Mytilus galloprovincialis Succinate--CoA ligase (MGAL_10B010943)

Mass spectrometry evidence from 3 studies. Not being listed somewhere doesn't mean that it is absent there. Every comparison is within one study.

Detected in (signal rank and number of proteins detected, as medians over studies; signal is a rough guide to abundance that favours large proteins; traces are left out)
- oocytes  rank 460 of 2700 (1 study)
- hemocytes  rank 440 of 1100 (1 study)
- gill  rank 920 of 3600 (1 study)